Title: BGAL10 – Beta-galactosidase 10 in Arabidopsis thaliana

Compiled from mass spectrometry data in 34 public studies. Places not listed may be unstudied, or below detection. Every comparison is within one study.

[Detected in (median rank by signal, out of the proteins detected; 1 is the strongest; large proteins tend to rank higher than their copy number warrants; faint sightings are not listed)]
leaf	no. 1100 of 3100 (4 studies, 220 to 2000)
shoot	no. 2000 of 4400 (5 studies, 1200 to 2500)
seedling	no. 1900 of 4300 (11 studies, middle half 1300 to 2500)
leaf epidermis	no. 1900 of 3700 (1 study)
whole plant	no. 2100 of 4800 (4 studies, 610 to 3000)
root	no. 2700 of 7100 (4 studies, 1800 to 4400)
seed	no. 3100 of 7800 (1 study)

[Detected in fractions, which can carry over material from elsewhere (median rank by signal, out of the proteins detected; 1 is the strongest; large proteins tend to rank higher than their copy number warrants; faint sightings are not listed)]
rosette, apoplast	no. 67 of 820 (1 study)
leaf apoplast, apoplastic fluid (Arabidopsis thaliana with Albugo candida)	no. 120 of 2000 (1 study)
leaf apoplast, apoplastic fluid	no. 110 of 1400 (2 studies, 45 to 170)
leaf, cell wall	no. 140 of 2300 (1 study)
leaf apoplast, apoplastic fluid (Arabidopsis thaliana with Albugo laibachii)	no. 170 of 2000 (1 study)

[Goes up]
phosphate vs phosphate-starved — Arabidopsis thaliana suspension cell cultures — 4.5x (n=4)
phosphate vs phosphite — Arabidopsis thaliana suspension cell cultures — 4.6x (n=4)
48 h vs 26 h after imbibition — seeds of Arabidopsis thaliana Col-0 — 8.9x (n=3)
bpg2 mutant with heterozygous uS10c deletion vs wild type — 3-day-old Arabidopsis thaliana seedlings — 2x (n=3)
lincomycin vs untreated, in Col-0 — 6-day-old Arabidopsis thaliana Col-0 seedlings — 1.8x (n=3)
lincomycin vs untreated, in gun1-102 mutant — 6-day-old Arabidopsis thaliana gun1-102 mutant seedlings — 2.5x (n=3)

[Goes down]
pNHP2 line vs wild type — leaves of 28-day-old Arabidopsis thaliana plants — 1.6x (n=3)
Cvi-0 vs Col-0, imbibed seeds, polysomal fraction — seeds of Arabidopsis thaliana accession Cvi-0 vs seeds of Arabidopsis thaliana accession Col-0 — 2.2x (n=3)
96 h white light vs 0 h (etiolated) — whole seedlings of Arabidopsis thaliana Col-0 grown 3 days in the dark — 2x (n=3)
nitrogen starvation vs control with nitrogen — Arabidopsis thaliana Col-0 plants — quantified only in control (n=4)
nitrogen starvation vs control with nitrogen, in atg5 knockout — Arabidopsis thaliana plants — quantified only in atg5 control (n=4)
nitrogen starvation vs control with nitrogen, in atg7 knockout — Arabidopsis thaliana plants — quantified only in atg7 control (n=4)
nitrogen starvation vs control with nitrogen, in atg8 nine-gene mutant — Arabidopsis thaliana plants — quantified only in atg8 control (n=4)